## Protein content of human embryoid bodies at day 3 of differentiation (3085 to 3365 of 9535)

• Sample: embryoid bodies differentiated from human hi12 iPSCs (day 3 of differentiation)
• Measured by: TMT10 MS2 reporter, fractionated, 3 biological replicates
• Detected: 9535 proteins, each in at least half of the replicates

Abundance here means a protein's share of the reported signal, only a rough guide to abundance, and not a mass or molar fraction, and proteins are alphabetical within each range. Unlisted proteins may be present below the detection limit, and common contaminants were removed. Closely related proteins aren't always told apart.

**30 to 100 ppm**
symbol,accession,protein
A1BG,P04217,Alpha-1B-glycoprotein
AAK1,Q2M2I8,AP2-associated protein kinase 1
ABHD12,Q8N2K0,Lysophosphatidylserine lipase ABHD12
ABT1,Q9ULW3,Activator of basal transcription 1
ACBD3,Q9H3P7,Golgi resident protein GCP60
ACSS2,Q9NR19,"Acetyl-coenzyme A synthetase, cytoplasmic"
AFF4,Q9UHB7,AF4/FMR2 family member 4
AHNAK2,Q8IVF2,Protein AHNAK2
ALCAM,Q13740,CD166 antigen
ALDH1A1,P00352,Aldehyde dehydrogenase 1A1
AMT,P48728,"Aminomethyltransferase, mitochondrial"
ANAPC4,Q9UJX5,Anaphase-promoting complex subunit 4
ANKRD50,Q9ULJ7,Ankyrin repeat domain-containing protein 50
APIP,Q96GX9,Methylthioribulose-1-phosphate dehydratase
APLP2,Q06481,Amyloid beta precursor like protein 2
ARFGAP3,Q9NP61,ADP-ribosylation factor GTPase-activating protein 3
ARFGEF3,Q5TH69,Brefeldin A-inhibited guanine nucleotide-exchange protein 3
ARGLU1,Q9NWB6,Arginine and glutamate-rich protein 1
ARHGEF5,Q12774,Rho guanine nucleotide exchange factor 5
ARPC3,O15145,Actin-related protein 2/3 complex subunit 3
ARRB2,P32121,Beta-arrestin-2
ASAH1,Q13510,Acid ceramidase
ASPSCR1,Q9BZE9,Tether containing UBX domain for GLUT4
ATG16L1,Q676U5,Autophagy-related protein 16-1
ATP6V0A2,Q9Y487,V-type proton ATPase 116 kDa subunit a 2
AURKA,O14965,Aurora kinase A
BCAP29,Q9UHQ4,B-cell receptor-associated protein 29
BCL9L,Q86UU0,B-cell CLL/lymphoma 9-like protein
BICD2,Q8TD16,Protein bicaudal D homolog 2
BRAP,Q7Z569,BRCA1-associated protein
BRAT1,Q6PJG6,Integrator complex assembly factor BRAT1
CALB1,P05937,Calbindin
CASP6,P55212,Caspase-6
CAVIN1,Q6NZI2,Caveolae-associated protein 1
CCDC134,Q9H6E4,Coiled-coil domain-containing protein 134
CCN1,O00622,CCN family member 1
CD9,P21926,CD9 antigen
CDC6,Q99741,Cell division control protein 6 homolog
CELF2,O95319,CUGBP Elav-like family member 2
CEP135,Q66GS9,Centrosomal protein of 135 kDa
CHID1,Q9BWS9,Chitinase domain-containing protein 1
CHLSN,Q9BRJ6,Protein cholesin
CIRBP,Q14011,Cold-inducible RNA-binding protein
CMIP,Q8IY22,C-Maf-inducing protein
CNN1,P51911,Calponin-1
COBL,O75128,Protein cordon-bleu
COG3,Q96JB2,Conserved oligomeric Golgi complex subunit 3
COL12A1,Q99715,Collagen alpha-1(XII) chain
COL14A1,Q05707,Collagen alpha-1(XIV) chain
COL18A1,P39060,Collagen alpha-1(XVIII) chain
COQ8B,Q96D53,"Atypical kinase COQ8B, mitochondrial"
CRK,P46108,Adapter molecule crk
CRYZL1,O95825,Quinone oxidoreductase-like protein 1
CXXC1,Q9P0U4,CXXC-type zinc finger protein 1
CYFIP2,Q96F07,Cytoplasmic FMR1-interacting protein 2
DAG1,Q14118,Dystroglycan 1
DBR1,Q9UK59,Lariat debranching enzyme
DCK,P27707,Deoxycytidine kinase
DCUN1D5,Q9BTE7,DCN1-like protein 5
DDI2,Q5TDH0,Protein DDI1 homolog 2
DENND4C,Q5VZ89,DENN domain-containing protein 4C
DENR,O43583,Density-regulated protein
DFFA,O00273,DNA fragmentation factor subunit alpha
DHX35,Q9H5Z1,Probable ATP-dependent RNA helicase DHX35
DIABLO,Q9NR28,Diablo IAP-binding mitochondrial protein
DIPK2A,Q8NDZ4,Divergent protein kinase domain 2A
DMAC2,Q9NW81,Distal membrane-arm assembly complex protein 2
DNMBP,Q6XZF7,Dynamin-binding protein
DOCK6,Q96HP0,Dedicator of cytokinesis protein 6
DSCC1,Q9BVC3,Sister chromatid cohesion protein DCC1
DUS3L,Q96G46,tRNA-dihydrouridine(47) synthase [NAD(P)(+)]-like
DVL2,O14641,Segment polarity protein dishevelled homolog DVL-2
DYRK1A,Q13627,Dual specificity tyrosine-phosphorylation-regulated kinase 1A
ECE1,P42892,Endothelin-converting enzyme 1
EIF4ENIF1,Q9NRA8,Eukaryotic translation initiation factor 4E transporter
ERAL1,O75616,"GTPase Era, mitochondrial"
ERAP1,Q9NZ08,Endoplasmic reticulum aminopeptidase 1
ERCC3,P19447,General transcription and DNA repair factor IIH helicase/translocase subunit XPB
ERI1,Q8IV48,3'-5' exoribonuclease 1
ERLEC1,Q96DZ1,Endoplasmic reticulum lectin 1
ESPL1,Q14674,Separin
FAHD2A,Q96GK7,"Oxaloacetate tautomerase FAHD2A, mitochondrial"
FAM120B,Q96EK7,Constitutive coactivator of peroxisome proliferator-activated receptor gamma
FAM83D,Q9H4H8,Protein FAM83D
FAM98A,Q8NCA5,Protein FAM98A
FAR1,Q8WVX9,Fatty acyl-CoA reductase 1
FBXW11/BTRC,Q9UKB1,F-box/WD repeat-containing protein 11
FER,P16591,Tyrosine-protein kinase Fer
FNBP4,Q8N3X1,Formin-binding protein 4
FNTA,P49354,Protein farnesyltransferase/geranylgeranyltransferase type-1 subunit alpha
FOXO1,Q12778,Forkhead box protein O1
FSD1,Q9BTV5,Fibronectin type III and SPRY domain-containing protein 1
FUCA2,Q9BTY2,Plasma alpha-L-fucosidase
GAN,Q9H2C0,Gigaxonin
GCC1,Q96CN9,GRIP and coiled-coil domain-containing protein 1
GHITM,Q9H3K2,Growth hormone-inducible transmembrane protein
GMFB,P60983,Glia maturation factor beta
GMPPB,Q9Y5P6,Mannose-1-phosphate guanylyltransferase catalytic subunit beta
GMPR2,Q9P2T1,GMP reductase 2
GNAS,Q5JWF2,Guanine nucleotide-binding protein G(s) subunit alpha isoforms XLas
GNS,P15586,N-acetylglucosamine-6-sulfatase
GORASP2,Q9H8Y8,Golgi reassembly-stacking protein 2
GPAA1,O43292,GPI-anchor transamidase component GPAA1
GPX4,P36969,Phospholipid hydroperoxide glutathione peroxidase GPX4
GSTCD,Q8NEC7,Glutathione S-transferase C-terminal domain-containing protein
GSTO1,P78417,Glutathione S-transferase omega-1
GTF2H1,P32780,General transcription factor IIH subunit 1
GYG1,P46976,Glycogenin-1
HARS2,P49590,"Histidine--tRNA ligase, mitochondrial"
HAUS1,Q96CS2,HAUS augmin-like complex subunit 1
HEATR5B,Q9P2D3,HEAT repeat-containing protein 5B
HINT2,Q9BX68,Adenosine 5'-monophosphoramidase HINT2
HMCES,Q96FZ2,Abasic site processing protein HMCES
HSPA4L,O95757,Heat shock 70 kDa protein 4L
IFT74,Q96LB3,Intraflagellar transport protein 74 homolog
IGFBP2,P18065,Insulin-like growth factor-binding protein 2
IKBKG,Q9Y6K9,NF-kappa-B essential modulator
IMP4,Q96G21,U3 small nucleolar ribonucleoprotein protein IMP4
INO80,Q9ULG1,Chromatin-remodeling ATPase INO80
INTS2,Q9H0H0,Integrator complex subunit 2
INTS8,Q75QN2,Integrator complex subunit 8
ITGA2,P17301,Integrin alpha-2
KANK1,Q14678,KN motif and ankyrin repeat domain-containing protein 1
KIF7,Q2M1P5,Kinesin-like protein KIF7
KLC4,Q9NSK0,Kinesin light chain 4
KMT2B,Q9UMN6,Histone-lysine N-methyltransferase 2B
KPNA1,P52294,Importin subunit alpha-5
L1CAM,P32004,Neural cell adhesion molecule L1
LCMT1,Q9UIC8,Leucine carboxyl methyltransferase 1
LTBP1,Q14766,Latent-transforming growth factor beta-binding protein 1
LYPLA1,O75608,Acyl-protein thioesterase 1
MACROH2A2,Q9P0M6,Core histone macro-H2A.2
MAN1B1,Q9UKM7,"Endoplasmic reticulum mannosyl-oligosaccharide 1,2-alpha-mannosidase"
MANF,P55145,Mesencephalic astrocyte-derived neurotrophic factor
MAP2,P11137,Microtubule-associated protein 2
MAP7D1,Q3KQU3,MAP7 domain-containing protein 1
MAPRE2,Q15555,Microtubule-associated protein RP/EB family member 2
MBD3,O95983,Methyl-CpG-binding domain protein 3
MCTS1,Q9ULC4,Malignant T-cell-amplified sequence 1
MEN1,O00255,Menin
MICOS10,Q5TGZ0,MICOS complex subunit MIC10
MMP14,P50281,Matrix metalloproteinase-14
MRI1,Q9BV20,Methylthioribose-1-phosphate isomerase
MRPL50,Q8N5N7,Large ribosomal subunit protein mL50
MRPS30,Q9NP92,Large ribosomal subunit protein mL65
MRPS34,P82930,Small ribosomal subunit protein mS34
MYG1,Q9HB07,MYG1 exonuclease
MYSM1,Q5VVJ2,Deubiquitinase MYSM1
NBEA,Q8NFP9,Neurobeachin
NCBP2,P52298,Nuclear cap-binding protein subunit 2
NCK2,O43639,Cytoplasmic protein NCK2
NDUFA2,O43678,NADH dehydrogenase [ubiquinone] 1 alpha subcomplex subunit 2
NDUFA7,O95182,NADH dehydrogenase [ubiquinone] 1 alpha subcomplex subunit 7
NDUFB5,O43674,"NADH dehydrogenase [ubiquinone] 1 beta subcomplex subunit 5, mitochondrial"
NDUFB9,Q9Y6M9,NADH dehydrogenase [ubiquinone] 1 beta subcomplex subunit 9
NECTIN2,Q92692,Nectin-2
NID1,P14543,Nidogen-1
NIF3L1,Q9GZT8,NIF3-like protein 1
NSA2,O95478,Ribosome biogenesis protein NSA2 homolog
NSRP1,Q9H0G5,Nuclear speckle splicing regulatory protein 1
NSUN4,Q96CB9,5-cytosine rRNA methyltransferase NSUN4
NUDCD3,Q8IVD9,NudC domain-containing protein 3
NUDT9,Q9BW91,"ADP-ribose pyrophosphatase, mitochondrial"
OSBPL10,Q9BXB5,Oxysterol-binding protein-related protein 10
P4HA2,O15460,Prolyl 4-hydroxylase subunit alpha-2
PAAF1,Q9BRP4,Proteasomal ATPase-associated factor 1
PACS1,Q6VY07,Phosphofurin acidic cluster sorting protein 1
PAIP1,Q9H074,Polyadenylate-binding protein-interacting protein 1
PALM3,A6NDB9,Paralemmin-3
PALS1,Q8N3R9,Protein PALS1
PAPSS2,O95340,Bifunctional 3'-phosphoadenosine 5'-phosphosulfate synthase 2
PATZ1,Q9HBE1,"POZ-, AT hook-, and zinc finger-containing protein 1"
PAWR,Q96IZ0,PRKC apoptosis WT1 regulator protein
PCGF2,P35227,Polycomb group RING finger protein 2
PDCD2,Q16342,Programmed cell death protein 2
PDCD5,O14737,Programmed cell death protein 5
PEX5,P50542,Peroxisomal targeting signal 1 receptor
PFDN6,O15212,Prefoldin subunit 6
PHF14,O94880,PHD finger protein 14
PHKB,Q93100,Phosphorylase b kinase regulatory subunit beta
PHLDB1,Q86UU1,Pleckstrin homology-like domain family B member 1
PHLDB2,Q86SQ0,Pleckstrin homology-like domain family B member 2
PIAS1,O75925,E3 SUMO-protein ligase PIAS1
PIN1,Q13526,Peptidyl-prolyl cis-trans isomerase NIMA-interacting 1
PKD2,Q13563,Polycystin-2
PKP4,Q99569,Plakophilin-4
PMS2,P54278,Mismatch repair endonuclease PMS2
POGLUT1,Q8NBL1,Protein O-glucosyltransferase 1
POGLUT3,Q7Z4H8,Protein O-glucosyltransferase 3
POLR1C,O15160,DNA-directed RNA polymerases I and III subunit RPAC1
POLR2G,P62487,DNA-directed RNA polymerase II subunit RPB7
POLR3D,P05423,DNA-directed RNA polymerase III subunit RPC4
PPP2R5E,Q16537,Serine/threonine-protein phosphatase 2A 56 kDa regulatory subunit epsilon isoform
PPP4R1,Q8TF05,Serine/threonine-protein phosphatase 4 regulatory subunit 1
PRCP,P42785,Lysosomal Pro-X carboxypeptidase
PRPF39,Q86UA1,Pre-mRNA-processing factor 39
PRXL2A,Q9BRX8,Peroxiredoxin-like 2A
PSMD7,P51665,26S proteasome non-ATPase regulatory subunit 7
PTPRS,Q13332,Receptor-type tyrosine-protein phosphatase S
PYM1,Q9BRP8,Partner of Y14 and mago
RAB12,A0A3B3ITT1,Ras-related protein Rab-12
RAB8A,P61006,Ras-related protein Rab-8A
RAD54L2,Q9Y4B4,Helicase ARIP4
RALGAPA1,Q6GYQ0,Ral GTPase-activating protein subunit alpha-1
RBM3,P98179,RNA-binding protein 3
RBM42,Q9BTD8,RNA-binding protein 42
RBPMS2,Q6ZRY4,RNA-binding protein with multiple splicing 2
RDH14,Q9HBH5,Retinol dehydrogenase 14
RELCH,Q9P260,RAB11-binding protein RELCH
RGPD5,Q99666,RANBP2-like and GRIP domain-containing protein 5/6
RIC8A,Q9NPQ8,Chaperone Ric-8A
RNF2,Q99496,E3 ubiquitin-protein ligase RING2
RPAP1,Q9BWH6,RNA polymerase II-associated protein 1
RPF1,Q9H9Y2,Ribosome production factor 1
RPL7L1,Q6DKI1,Ribosomal protein uL30-like
RPS29,P62273,Small ribosomal subunit protein uS14
RPS4Y1,P22090,"Small ribosomal subunit protein eS4, Y isoform 1"
RTF2,Q9BY42,Replication termination factor 2
SAP30BP,Q9UHR5,SAP30-binding protein
SARDH,Q9UL12,"Sarcosine dehydrogenase, mitochondrial"
SCCPDH,Q8NBX0,Saccharopine dehydrogenase-like oxidoreductase
SDF4,Q9BRK5,45 kDa calcium-binding protein
SERPINB6,P35237,Serpin B6
SH3BGRL,O75368,Adapter SH3BGRL
SINHCAF,Q9NP50,SIN3-HDAC complex-associated factor
SKA2,Q8WVK7,Spindle and kinetochore-associated protein 2
SLC12A2,P55011,Solute carrier family 12 member 2
SLC30A9,Q6PML9,"Proton-coupled zinc antiporter SLC30A9, mitochondrial"
SLC44A1,Q8WWI5,Choline transporter-like protein 1
SLU7,O95391,Pre-mRNA-splicing factor SLU7
SMPDL3B,Q92485,Acid sphingomyelinase-like phosphodiesterase 3b
SNAP23,O00161,Synaptosomal-associated protein 23
SNRPE,P62304,Small nuclear ribonucleoprotein E
SRGAP2/SRGAP2B,O75044,SLIT-ROBO Rho GTPase-activating protein 2
SRSF5,Q13243,Serine/arginine-rich splicing factor 5
SSR4,P51571,Translocon-associated protein subunit delta
STAM2,O75886,Signal transducing adapter molecule 2
STAT2,P52630,Signal transducer and activator of transcription 2
STX18,Q9P2W9,Syntaxin-18
STXBP1,P61764,Syntaxin-binding protein 1
SUCLG1,P53597,"Succinate--CoA ligase [ADP/GDP-forming] subunit alpha, mitochondrial"
SUMO1,P63165,Small ubiquitin-related modifier 1
TAF2,Q6P1X5,Transcription initiation factor TFIID subunit 2
TBC1D5,Q92609,TBC1 domain family member 5
TIMM21,Q9BVV7,Mitochondrial import inner membrane translocase subunit Tim21
TIMMDC1,Q9NPL8,"Complex I assembly factor TIMMDC1, mitochondrial"
TJAP1,Q5JTD0,Tight junction-associated protein 1
TMA16,Q96EY4,Translation machinery-associated protein 16
TMX2,Q9Y320,Thioredoxin-related transmembrane protein 2
TNC,P24821,Tenascin
TPMT,P51580,Thiopurine S-methyltransferase
TRAFD1,O14545,TRAF-type zinc finger domain-containing protein 1
TRAPPC11,Q7Z392,Trafficking protein particle complex subunit 11
TRIM32,Q13049,E3 ubiquitin-protein ligase TRIM32
TRIP4,Q15650,Activating signal cointegrator 1
TSN,Q15631,Translin
TTC28,Q96AY4,Tetratricopeptide repeat protein 28
TTC39C,Q8N584,Tetratricopeptide repeat protein 39C
TUBG1/TUBG2,P23258,Tubulin gamma-1 chain
TXNDC12,O95881,Thioredoxin domain-containing protein 12
TXNDC9,O14530,Thioredoxin domain-containing protein 9
UBE2T,Q9NPD8,Ubiquitin-conjugating enzyme E2 T
UBN2,Q6ZU65,Ubinuclein-2
UBQLN4,Q9NRR5,Ubiquilin-4
USP22,Q9UPT9,Ubiquitin carboxyl-terminal hydrolase 22
UTP3,Q9NQZ2,Something about silencing protein 10
VIPAS39,Q9H9C1,Spermatogenesis-defective protein 39 homolog
VPS53,Q5VIR6,Vacuolar protein sorting-associated protein 53 homolog
VRK2,Q86Y07,Serine/threonine-protein kinase VRK2
VSNL1,P62760,Visinin-like protein 1
WBP2,Q969T9,WW domain-binding protein 2
WDFY3,Q8IZQ1,WD repeat and FYVE domain-containing protein 3
WDR59,Q6PJI9,GATOR2 complex protein WDR59
WDR7,Q9Y4E6,WD repeat-containing protein 7
WNK3,Q9BYP7,Serine/threonine-protein kinase WNK3
XRCC4,Q13426,DNA repair protein XRCC4
ZFYVE1,Q9HBF4,Zinc finger FYVE domain-containing protein 1
ZMAT2,Q96NC0,Zinc finger matrin-type protein 2
ZNF384,Q8TF68,Zinc finger protein 384
ZNF423,Q2M1K9,Zinc finger protein 423
ZNF93,P35789,Zinc finger protein 93